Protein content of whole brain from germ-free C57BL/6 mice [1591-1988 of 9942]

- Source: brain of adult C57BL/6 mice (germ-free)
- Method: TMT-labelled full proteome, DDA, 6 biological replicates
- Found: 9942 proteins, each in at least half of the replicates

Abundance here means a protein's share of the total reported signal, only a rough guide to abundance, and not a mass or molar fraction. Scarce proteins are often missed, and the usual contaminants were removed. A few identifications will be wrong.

Numb-like protein (Numbl): 110 ppm; Ubiquitin-specific peptidase 31 (Usp31): 110 ppm; Cholesterol 24-hydroxylase (Cyp46a1): 110 ppm; Twinfilin-2 (Twf2): 110 ppm; Astrocytic phosphoprotein PEA-15 (Pea15): 110 ppm; Lethal(2) giant larvae protein homolog 1 (Llgl1): 110 ppm; Ubiquitin-protein ligase E3A (Ube3a): 110 ppm; Protein-arginine deiminase type-2 (Padi2): 110 ppm; Eukaryotic translation initiation factor 2 subunit 1 (Eif2s1): 110 ppm; Synaptotagmin-7 (Syt7): 110 ppm; Neutral amino acid transporter A (Slc1a4): 110 ppm; Rho GTPase-activating protein 44 (Arhgap44): 110 ppm; Pleckstrin homology domain-containing family A member 6 (Plekha6): 110 ppm; Synaptogyrin-3 (Syngr3): 110 ppm; Charged multivesicular body protein 2a (Chmp2a): 110 ppm; Sister chromatid cohesion protein PDS5 homolog B (Pds5b): 110 ppm; Signal recognition particle subunit SRP68 (Srp68): 110 ppm; Ubiquitin-like modifier-activating enzyme 6 (Uba6): 110 ppm; Small ribosomal subunit protein uS2 (Rpsa): 110 ppm; cAMP-regulated phosphoprotein 21 (Arpp21): 110 ppm; Diacylglycerol kinase gamma (Dgkg): 110 ppm.
Raftlin-2 (Rftn2): 110 ppm; Delta(3,5)-Delta(2,4)-dienoyl-CoA isomerase, mitochondrial (Ech1): 110 ppm; Voltage-dependent R-type calcium channel subunit alpha-1E (Cacna1e): 110 ppm; AHNAK nucleoprotein 2 (Ahnak2): 110 ppm; Ras association (RalGDS/AF-6) and pleckstrin homology domains 1 (Raph1): 110 ppm; Translin (Tsn): 110 ppm; Clustered mitochondria protein homolog (Cluh): 110 ppm; Serine/threonine-protein kinase PAK 3 (Pak3): 110 ppm; Calcium/calmodulin-dependent protein kinase type II subunit gamma (Camk2g): 110 ppm; Ribosome maturation protein SBDS (Sbds): 110 ppm; Serine/threonine-protein phosphatase 2A 56 kDa regulatory subunit epsilon isoform (Ppp2r5e): 110 ppm; Tubulin-specific chaperone D (Tbcd): 110 ppm; Diacylglycerol kinase eta (Dgkh): 110 ppm; Roundabout homolog 2 (Robo2): 110 ppm; Dystrobrevin alpha (Dtna): 100 ppm; Charged multivesicular body protein 1B2 (Chmp1b2): 100 ppm; SH3 domain-containing kinase-binding protein 1 (Sh3kbp1): 100 ppm; Methylcrotonoyl-CoA carboxylase subunit alpha, mitochondrial (Mccc1): 100 ppm; Rho guanine nucleotide exchange factor TIAM1 (Tiam1): 100 ppm; Transportin-3 (Tnpo3): 100 ppm; Protein EFR3 homolog B (Efr3b): 100 ppm.
Large ribosomal subunit protein uL14 (Rpl23): 100 ppm; Neuron navigator 1 (Nav1): 100 ppm; Exportin-7 (Xpo7): 100 ppm; Lipoamide acyltransferase component of branched-chain alpha-keto acid dehydrogenase complex, mitochondrial (Dbt): 100 ppm; Ras-related protein Rap-2b (Rap2b): 100 ppm; Ferritin heavy chain (Fth1): 100 ppm; Ras-related protein Rab-5C (Rab5c): 100 ppm; Huntingtin-interacting protein 1 (Hip1): 100 ppm; 1-phosphatidylinositol 4,5-bisphosphate phosphodiesterase gamma-1 (Plcg1): 100 ppm; Chondroitin sulfate proteoglycan 5 (Cspg5): 100 ppm; Vacuolar protein sorting-associated protein 51 homolog (Vps51): 100 ppm; Eukaryotic initiation factor 4A-III (Eif4a3): 100 ppm; Ras-related protein R-Ras2 (Rras2): 100 ppm; Serine/threonine-protein phosphatase 2A activator (Ptpa): 100 ppm; Fibronectin type III and SPRY domain-containing protein 1 (Fsd1): 100 ppm; Protein MON2 homolog (Mon2): 100 ppm; Pinin (Pnn): 100 ppm; ER membrane protein complex subunit 1 (Emc1): 100 ppm; TNF receptor-associated factor 3 (Traf3): 100 ppm; 28 kDa heat- and acid-stable phosphoprotein (Pdap1): 100 ppm; F-box only protein 41 (Fbxo41): 100 ppm.
Neutral cholesterol ester hydrolase 1 (Nceh1): 100 ppm; Centromere protein V (Cenpv): 100 ppm; Programmed cell death protein 5 (Pdcd5): 100 ppm; Adipocyte plasma membrane-associated protein (Apmap): 100 ppm; Somatotropin (Gh1): 100 ppm; Brefeldin A-inhibited guanine nucleotide-exchange protein 1 (Arfgef1): 100 ppm; Elongation factor-like GTPase 1 (Efl1): 100 ppm; Cytochrome b5 type B (Cyb5b): 100 ppm; Protein FAM136A (Fam136a): 100 ppm; Laminin subunit alpha-2 (Lama2): 100 ppm; SRSF protein kinase 2 (Srpk2): 100 ppm; Cleavage and polyadenylation specificity factor subunit 6 (Cpsf6): 100 ppm; Saccharopine dehydrogenase-like oxidoreductase (Sccpdh): 100 ppm; Bridge-like lipid transfer protein family member 1 (Bltp1): 100 ppm; Rap1 GTPase-activating protein 2 (Rap1gap2): 100 ppm; Damage-control phosphatase ARMT1 (Armt1): 100 ppm; PALM2-AKAP2 fusion protein (Pakap): 100 ppm; Very-long-chain (3R)-3-hydroxyacyl-CoA dehydratase 3 (Hacd3): 100 ppm; Golgin subfamily A member 4 (Golga4): 100 ppm; Syntaxin-binding protein 3 (Stxbp3): 100 ppm; Poly(rC)-binding protein 2 (Pcbp2): 100 ppm.
Apoptosis inhibitor 5 (Api5): 100 ppm; Coronin-7 (Coro7): 100 ppm; ATP-binding cassette sub-family F member 1 (Abcf1): 100 ppm; Potassium/sodium hyperpolarization-activated cyclic nucleotide-gated channel 1 (Hcn1): 100 ppm; ATP-dependent RNA helicase DHX30 (Dhx30): 100 ppm; Parathymosin (Ptms): 100 ppm; Intersectin-2 (Itsn2): 100 ppm; Transmembrane protein 65 (Tmem65): 100 ppm; FK506-binding protein 15 (Fkbp15): 100 ppm; Guanine nucleotide-binding protein G(I)/G(S)/G(O) subunit gamma-3 (Gng3): 100 ppm; Tyrosine-protein kinase BAZ1B (Baz1b): 99 ppm; Arf-GAP domain and FG repeat-containing protein 1 (Agfg1): 99 ppm; Threonine synthase-like 1 (Thnsl1): 99 ppm; Inositol polyphosphate-4-phosphatase type I A (Inpp4a): 99 ppm; Stathmin-3 (Stmn3): 99 ppm; Polyribonucleotide nucleotidyltransferase 1, mitochondrial (Pnpt1): 99 ppm; Coiled-coil domain-containing protein 6 (Ccdc6): 99 ppm; Calmin (Clmn): 99 ppm; Sodium/potassium/calcium exchanger 2 (Slc24a2): 99 ppm; Ras-related protein Rab-21 (Rab21): 99 ppm; COP9 signalosome complex subunit 2 (Cops2): 99 ppm.
Coiled-coil domain-containing protein 92 (Ccdc92): 99 ppm; Twinfilin-1 (Twf1): 99 ppm; Endoplasmic reticulum junction formation protein lunapark (Lnpk): 99 ppm; Zinc transporter ZIP10 (Slc39a10): 98 ppm; Protein 4.1 (Epb41): 98 ppm; Ras-specific guanine nucleotide-releasing factor 2 (Rasgrf2): 98 ppm; E3 ubiquitin-protein ligase CHIP (Stub1): 98 ppm; Hydroxysteroid dehydrogenase-like protein 2 (Hsdl2): 98 ppm; Transgelin (Tagln): 98 ppm; Mitochondrial import inner membrane translocase subunit Tim10 (Timm10): 98 ppm; Poly(U)-binding-splicing factor PUF60 (Puf60): 98 ppm; NAD(P)H-hydrate epimerase (Naxe): 98 ppm; Glutathione synthetase (Gss): 98 ppm; Protein Shroom2 (Shroom2): 98 ppm; Kinase suppressor of Ras 1 (Ksr1): 98 ppm; Endonuclease domain-containing 1 protein (Endod1): 98 ppm; NACHT and WD repeat domain-containing protein 2 (Nwd2): 97 ppm; Myotrophin (Mtpn): 97 ppm; Kinesin-like protein KIF3A (Kif3a): 97 ppm; OX-2 membrane glycoprotein (Cd200): 97 ppm; 26S proteasome non-ATPase regulatory subunit 8 (Psmd8): 97 ppm.
Ras GTPase-activating protein 3 (Rasa3): 97 ppm; Collagen, type VI, alpha 3 (Col6a3): 97 ppm; Transcriptional regulator ATRX (Atrx): 97 ppm; Prefoldin subunit 2 (Pfdn2): 97 ppm; Nuclear pore complex protein Nup93 (Nup93): 97 ppm; Ubiquitin carboxyl-terminal hydrolase 15 (Usp15): 97 ppm; Neogenin (Neo1): 97 ppm; Receptor expression-enhancing protein 2 (Reep2): 97 ppm; Disco-interacting protein 2 homolog C (Dip2c): 97 ppm; Enoyl-CoA delta isomerase 2 (Eci2): 97 ppm; AP-3 complex subunit sigma-1 (Ap3s1): 97 ppm; Ermin (Ermn): 97 ppm; Cytoplasmic FMR1-interacting protein 1 (Cyfip1): 97 ppm; Tetratricopeptide repeat protein 1 (Ttc1): 97 ppm; Sodium/potassium-transporting ATPase subunit beta-3 (Atp1b3): 97 ppm; Leukocyte elastase inhibitor A (Serpinb1a): 97 ppm; Cleavage and polyadenylation specificity factor subunit 7 (Cpsf7): 97 ppm; Protein prune homolog 2 (Prune2): 97 ppm; Hyccin 2 (Hycc2): 97 ppm; Rho-related GTP-binding protein RhoB (Rhob): 97 ppm; Developmentally-regulated GTP-binding protein 2 (Drg2): 97 ppm.
Transcription factor BTF3 homolog 4 (Btf3l4): 96 ppm; Casein kinase II subunit alpha (Csnk2a1): 96 ppm; Small glutamine-rich tetratricopeptide repeat-containing protein alpha (Sgta): 96 ppm; KIF-binding protein (Kifbp): 96 ppm; Tyrosine 3-monooxygenase (Th): 96 ppm; SH3 domain-binding glutamic acid-rich-like protein 2 (Sh3bgrl2): 96 ppm; FSD1-like protein (Fsd1l): 96 ppm; Enoyl-CoA delta isomerase 1, mitochondrial (Eci1): 96 ppm; 2-aminoethanethiol dioxygenase (Ado): 96 ppm; Transferrin receptor protein 1 (Tfrc): 96 ppm; Membrane-associated guanylate kinase, WW and PDZ domain-containing protein 1 (Magi1): 96 ppm; Ataxin-2-like protein (Atxn2l): 96 ppm; High mobility group nucleosome-binding domain-containing protein 3 (Hmgn3): 96 ppm; Prostaglandin reductase-3 (Ptgr3): 96 ppm; Calcium-binding protein 39 (Cab39): 96 ppm; Pumilio homolog 1 (Pum1): 96 ppm; Inactive hydroxysteroid dehydrogenase-like protein 1 (Hsdl1): 96 ppm; Epidermal growth factor receptor kinase substrate 8 (Eps8): 96 ppm; Transcription elongation regulator 1 (Tcerg1): 96 ppm; Astrotactin-1 (Astn1): 95 ppm; Guanylate kinase (Guk1): 95 ppm.
Cannabinoid receptor 1 (Cnr1): 95 ppm; 3-hydroxyacyl-CoA dehydrogenase type-2 (Hsd17b10): 95 ppm; TBC1 domain family member 24 (Tbc1d24): 95 ppm; Phosphoribosyl pyrophosphate synthase-associated protein 2 (Prpsap2): 95 ppm; Nischarin (Nisch): 95 ppm; Rab-like protein 6 (Rabl6): 95 ppm; Sorting nexin-30 (Snx30): 95 ppm; RNA 3'-terminal phosphate cyclase (RtcA): 95 ppm; Serine/threonine-protein phosphatase 6 regulatory subunit 2 (Ppp6r2): 95 ppm; Carnitine O-palmitoyltransferase 2, mitochondrial (Cpt2): 95 ppm; Peptidyl-prolyl cis-trans isomerase FKBP8 (Fkbp8): 94 ppm; Neural cell adhesion molecule L1-like protein (Chl1): 94 ppm; Hamartin (Tsc1): 94 ppm; Tau-tubulin kinase 1 (Ttbk1): 94 ppm; N-acetylneuraminate-9-phosphate synthase (Nans): 94 ppm; Sterol carrier protein 2 (Scp2): 94 ppm; Actin-related protein 2/3 complex subunit 3 (Arpc3): 94 ppm; Small ribosomal subunit protein eS17 (Rps17): 94 ppm; Serine/threonine-protein kinase 24 (Stk24): 94 ppm; Regulating synaptic membrane exocytosis protein 2 (Rims2): 94 ppm; Protein FAM131B (Fam131b): 94 ppm.
Serine/threonine-protein kinase WNK1 (Wnk1): 94 ppm; Serine/arginine-rich splicing factor 1 (Srsf1): 94 ppm; Thioredoxin-related transmembrane protein 2 (Tmx2): 94 ppm; SNF-related serine/threonine-protein kinase (Snrk): 94 ppm; Clusterin (Clu): 94 ppm; SAFB-like transcription modulator (Sltm): 94 ppm; Serine-threonine kinase receptor-associated protein (Strap): 94 ppm; Huntingtin-associated protein 1 (Hap1): 94 ppm; Phosphatidylinositol 4-phosphate 5-kinase type-1 alpha (Pip5k1a): 94 ppm; Protein phosphatase 1 regulatory subunit 12B (Ppp1r12b): 94 ppm; Adenylosuccinate lyase (Adsl): 93 ppm; Golgi resident protein GCP60 (Acbd3): 93 ppm; Small glutamine-rich tetratricopeptide repeat-containing protein beta (Sgtb): 93 ppm; Diacylglycerol kinase epsilon (Dgke): 93 ppm; NAD(P)H oxidoreductase RTN4IP1, mitochondrial (Rtn4ip1): 93 ppm; RIMS-binding protein 2 (Rimbp2): 93 ppm; NADH dehydrogenase [ubiquinone] 1 beta subcomplex subunit 11, mitochondrial (Ndufb11): 93 ppm; Nicotinamide phosphoribosyltransferase (Nampt): 93 ppm; Iron-sulfur cluster assembly enzyme ISCU (Iscu): 93 ppm; EH domain-binding protein 1 (Ehbp1): 93 ppm; E3 ubiquitin-protein ligase TRIM32 (Trim32): 93 ppm.
Spliceosome associated factor 3, U4/U6 recycling protein (Sart3): 93 ppm; Liprin-alpha 4 (Ppfia4): 93 ppm; Arf-GAP with SH3 domain, ANK repeat and PH domain-containing protein 2 (Asap2): 92 ppm; Arf-GAP with GTPase, ANK repeat and PH domain-containing protein 3 (Agap3): 92 ppm; Ethanolamine-phosphate cytidylyltransferase (Pcyt2): 92 ppm; Serine/threonine-protein kinase TBK1 (Tbk1): 92 ppm; WASH complex subunit 5 (Washc5): 92 ppm; Glutathione S-transferase LANCL1 (Lancl1): 92 ppm; Glutathione S-transferase kappa 1 (Gstk1): 92 ppm; Hepatoma-derived growth factor-related protein 2 (Hdgfl2): 92 ppm; Proteasome subunit beta type-5 (Psmb5): 92 ppm; Mitochondrial adenyl nucleotide antiporter SLC25A25 (Slc25a25): 92 ppm; Synaptotagmin-12 (Syt12): 92 ppm; Calpain-1 catalytic subunit (Capn1): 92 ppm; Small ubiquitin-related modifier 2 (Sumo2): 92 ppm; Charged multivesicular body protein 1a (Chmp1a): 92 ppm; GMP reductase 1 (Gmpr): 92 ppm; Regulator of G-protein signaling 7 (Rgs7): 92 ppm; Carboxymethylenebutenolidase homolog (Cmbl): 92 ppm; Serine beta-lactamase-like protein LACTB, mitochondrial (Lactb): 91 ppm; Elongation factor G, mitochondrial (Gfm1): 91 ppm.
Cytoglobin (Cygb): 91 ppm; Rho GTPase-activating protein 1 (Arhgap1): 91 ppm; Protein TANC1 (Tanc1): 91 ppm; E3 ubiquitin-protein ligase HERC2 (Herc2): 91 ppm; Lysosomal alpha-glucosidase (Gaa): 91 ppm; Nuclear pore complex protein Nup98-Nup96 (Nup98): 91 ppm; Choline transporter-like protein 2 (Slc44a2): 91 ppm; Serine/threonine-protein kinase TAO2 (Taok2): 91 ppm; Iron-sulfur clusters transporter ABCB7, mitochondrial (Abcb7): 91 ppm; PEX5-related protein (Pex5l): 91 ppm; Probable ATP-dependent RNA helicase DDX6 (Ddx6): 91 ppm; Activated RNA polymerase II transcriptional coactivator p15 (Sub1): 91 ppm; Isobutyryl-CoA dehydrogenase, mitochondrial (Acad8): 91 ppm; Structural maintenance of chromosomes flexible hinge domain-containing protein 1 (Smchd1): 91 ppm; Tax1-binding protein 1 homolog (Tax1bp1): 91 ppm; Purine nucleoside phosphorylase (Pnp): 91 ppm; Gem-associated protein 5 (Gemin5): 91 ppm; ELAV-like protein 2 (Elavl2): 91 ppm; Inositol polyphosphate 1-phosphatase (Inpp1): 90 ppm; Ubiquitin-associated protein 2-like (Ubap2l): 90 ppm; Transgelin-2 (Tagln2): 90 ppm.
Chromobox protein homolog 5 (Cbx5): 90 ppm; m7GpppX diphosphatase (Dcps): 90 ppm; Luc7-like protein 3 (Luc7l3): 90 ppm; Serine/arginine-rich splicing factor 4 (Srsf4): 90 ppm; Histone-arginine methyltransferase CARM1 (Carm1): 90 ppm; mRNA cap guanine-N(7) methyltransferase (Rnmt): 90 ppm; Serine/arginine repetitive matrix protein 2 (Srrm2): 90 ppm; Adenylate kinase 4, mitochondrial (Ak4): 90 ppm; COP9 signalosome complex subunit 5 (Cops5): 90 ppm; Short/branched chain specific acyl-CoA dehydrogenase, mitochondrial (Acadsb): 90 ppm; Phosphatidylinositol-3-phosphate phosphatase MTMR1 (Mtmr1): 90 ppm; Leucine-rich repeat-containing protein 59 (Lrrc59): 90 ppm; Adenosine kinase (Adk): 90 ppm; Rho guanine nucleotide exchange factor 33 (Arhgef33): 90 ppm; SEC23-interacting protein (Sec23ip): 90 ppm; Protein disulfide-isomerase A6 (Pdia6): 90 ppm; Clathrin interactor 1 (Clint1): 90 ppm; Myocardin-related transcription factor B (Mrtfb): 90 ppm; Coiled-coil and C2 domain-containing protein 1A (Cc2d1a): 89 ppm; Calcineurin B homologous protein 1 (Chp1): 89 ppm; FACT complex subunit SPT16 (Supt16h): 89 ppm.
Methylmalonyl-CoA mutase, mitochondrial (Mmut): 89 ppm; Disco-interacting protein 2 homolog A (Dip2a): 89 ppm; U1 small nuclear ribonucleoprotein A (Snrpa): 89 ppm; Dolichyl-diphosphooligosaccharide--protein glycosyltransferase 48 kDa subunit (Ddost): 89 ppm; 1-acyl-sn-glycerol-3-phosphate acyltransferase gamma (Agpat3): 89 ppm; Ornithine aminotransferase, mitochondrial (Oat): 89 ppm; Catenin alpha-1 (Ctnna1): 89 ppm; RNA-binding protein 25 (Rbm25): 89 ppm; Coiled-coil domain-containing protein 9 (Ccdc9): 89 ppm; Integrin alpha-V (Itgav): 89 ppm; Protein SON (Son): 89 ppm; Polyadenylate-binding protein (Pabpc4): 89 ppm; Proline-rich transmembrane protein 3 (Prrt3): 89 ppm; Multifunctional protein CAD (Cad): 88 ppm; Enolase-phosphatase E1 (Enoph1): 88 ppm; Prickle-like protein 2 (Prickle2): 88 ppm; Hydroxyacylglutathione hydrolase, mitochondrial (Hagh): 88 ppm; Lipopolysaccharide-responsive and beige-like anchor protein (Lrba): 88 ppm; Sarcosine dehydrogenase, mitochondrial (Sardh): 88 ppm; Cytoplasmic dynein 1 intermediate chain 2 (Dync1i2): 88 ppm; 55 kDa erythrocyte membrane protein (Mpp1): 88 ppm.
Trafficking protein particle complex subunit 9 (Trappc9): 88 ppm; Junctophilin-3 (Jph3): 88 ppm; Host cell factor 1 (Hcfc1): 88 ppm; YTH domain-containing family protein 3 (Ythdf3): 87 ppm; Major prion protein (Prnp): 87 ppm; Cell adhesion molecule 1 (Cadm1): 87 ppm; Ubiquitin carboxyl-terminal hydrolase 47 (Usp47): 87 ppm; Protein FAM171B (Fam171b): 87 ppm; Synaptosomal-associated protein 29 (Snap29): 87 ppm; Murinoglobulin-1 (Mug1): 87 ppm; Dolichyl-diphosphooligosaccharide--protein glycosyltransferase subunit STT3B (Stt3b): 87 ppm; CDP-diacylglycerol--inositol 3-phosphatidyltransferase (Cdipt): 87 ppm; Protein phosphatase inhibitor 2 (Ppp1r2): 87 ppm; Eukaryotic translation elongation factor 1 epsilon-1 (Eef1e1): 87 ppm; DmX-like protein 1 (Dmxl1): 87 ppm; IST1 homolog (Ist1): 87 ppm; Vacuolar protein sorting-associated protein 18 homolog (Vps18): 87 ppm; Importin subunit alpha-5 (Kpna1): 87 ppm; Prefoldin subunit 1 (Pfdn1): 87 ppm; F-box/LRR-repeat protein 16 (Fbxl16): 87 ppm; Apoptosis-inducing factor 3 (Aifm3): 87 ppm.
Ras-related protein Rab-3C (Rab3c): 87 ppm; Histone H2A type 1-B (H2ac4): 87 ppm; Small ribosomal subunit protein eS21 (Rps21): 87 ppm; Mitochondrial-processing peptidase subunit beta (Pmpcb): 87 ppm; Glutamine--tRNA ligase (Qars1): 86 ppm; Endophilin-A3 (Sh3gl3): 86 ppm; Protein disulfide isomerase Creld1 (Creld1): 86 ppm; Atlastin-3 (Atl3): 86 ppm; Heterogeneous nuclear ribonucleoprotein F (Hnrnpf): 86 ppm; ATP-dependent RNA helicase DDX42 (Ddx42): 86 ppm; Mitochondrial import receptor subunit TOM34 (Tomm34): 86 ppm; Calcyclin-binding protein (Cacybp): 86 ppm; Protein diaphanous homolog 2 (Diaph2): 86 ppm; Kinase D-interacting substrate 220 (Kidins220): 86 ppm; Large ribosomal subunit protein eL18 (Rpl18): 86 ppm; 4'-phosphopantetheine phosphatase (Pank4): 86 ppm; Signal recognition particle subunit SRP72 (Srp72): 86 ppm; TIP41-like protein (Tiprl): 86 ppm; Beta-adrenergic receptor kinase 1 (Grk2): 86 ppm; VPS35 endosomal protein-sorting factor-like (Vps35l): 86 ppm; Formin-like protein 1 (Fmnl1): 86 ppm.
Rab proteins geranylgeranyltransferase component A 1 (Chm): 85 ppm; ADP-ribosylation factor GTPase-activating protein 2 (Arfgap2): 85 ppm; Microtubule cross-linking factor 1 (Mtcl1): 85 ppm; Vacuolar protein sorting-associated protein 28 homolog (Vps28): 85 ppm; Hydroxymethylglutaryl-CoA lyase, mitochondrial (Hmgcl): 85 ppm; Vacuolar protein sorting-associated protein 52 homolog (Vps52): 85 ppm; Ubiquitin conjugation factor E4 B (Ube4b): 85 ppm; Protein transport protein Sec23A (Sec23a): 85 ppm; U2 snRNP-associated SURP motif-containing protein (U2surp): 85 ppm; cAMP-dependent protein kinase catalytic subunit beta (Prkacb): 85 ppm; Enhancer of rudimentary homolog (Erh): 85 ppm; ATP-dependent Clp protease proteolytic subunit, mitochondrial (Clpp): 85 ppm; Ras GTPase-activating-like protein IQGAP1 (Iqgap1): 85 ppm; Stromal interaction molecule 1 (Stim1): 85 ppm; BTB/POZ domain-containing protein KCTD12 (Kctd12): 85 ppm; Catechol O-methyltransferase (Comt): 85 ppm; Alpha-1,3/1,6-mannosyltransferase ALG2 (Alg2): 85 ppm; Trafficking protein particle complex subunit 10 (Trappc10): 85 ppm; Amyloid-beta A4 precursor protein-binding family A member 1 (Apba1): 85 ppm; Adenylate cyclase type 5 (Adcy5): 85 ppm; Kinesin heavy chain isoform 5A (Kif5a): 85 ppm.
NudC domain-containing protein 3 (Nudcd3): 85 ppm; BTB/POZ domain-containing protein 17 (Btbd17): 85 ppm; Malonyl-CoA decarboxylase, mitochondrial (Mlycd): 84 ppm; RNA-binding protein Nova-2 (Nova2): 84 ppm; Eukaryotic translation initiation factor 5B (Eif5b): 84 ppm; Calpastatin (Cast): 84 ppm; Very-long-chain 3-oxoacyl-CoA reductase (Hsd17b12): 84 ppm; Dedicator of cytokinesis protein 1 (Dock1): 84 ppm; Acyl-coenzyme A thioesterase 1 (Acot1): 84 ppm; DNA-binding protein SATB1 (Satb1): 84 ppm; Heterogeneous nuclear ribonucleoprotein A1 (Hnrnpa1): 84 ppm; Rabankyrin-5 (Ankfy1): 84 ppm; Oligoribonuclease, mitochondrial (Rexo2): 84 ppm; Sodium channel regulatory subunit beta-2 (Scn2b): 84 ppm; General transcription factor II-I (Gtf2i): 84 ppm; Cadherin-11 (Cdh11): 84 ppm; Ubiquitin-conjugating enzyme E2 variant 1 (Ube2v1): 84 ppm; Cdc42 effector protein 4 (Cdc42ep4): 83 ppm; Potassium/sodium hyperpolarization-activated cyclic nucleotide-gated channel 2 (Hcn2): 83 ppm; Phosphatidylserine lipase ABHD16A (Abhd16a): 83 ppm; Regulator of G-protein signaling 6 (Rgs6): 83 ppm.
NAD kinase 2, mitochondrial (Nadk2): 83 ppm; Adenylate kinase 2, mitochondrial (Ak2): 83 ppm; Spectrin alpha chain, erythrocytic 1 (Spta1): 83 ppm; Mitochondrial carnitine/acylcarnitine carrier protein (Slc25a20): 83 ppm; Branched-chain-amino-acid aminotransferase, cytosolic (Bcat1): 83 ppm; Trans-Golgi network integral membrane protein 1 (Tgoln1): 83 ppm; Epidermal growth factor receptor substrate 15 (Eps15): 83 ppm; UDP-N-acetylhexosamine pyrophosphorylase-like protein 1 (Uap1l1): 83 ppm; WD repeat-containing protein 82 (Wdr82): 83 ppm; Alpha-tubulin N-acetyltransferase 1 (Atat1): 83 ppm; Calcium-transporting ATPase type 2C member 1 (Atp2c1): 83 ppm; FERRY endosomal RAB5 effector complex subunit 3 (Ferry3): 83 ppm; Son of sevenless homolog 1 (Sos1): 83 ppm; Choline transporter-like protein 1 (Slc44a1): 82 ppm; Ppfia1 protein (Ppfia1): 82 ppm; Adenylosuccinate synthetase isozyme 2 (Adss2): 82 ppm; Phosphatidylinositol 4,5-bisphosphate 5-phosphatase A (Inpp5j): 82 ppm; Treacle protein (Tcof1): 82 ppm; Ecotropic viral integration site 5-like (Evi5l): 82 ppm; EH domain-containing protein 4 (Ehd4): 82 ppm.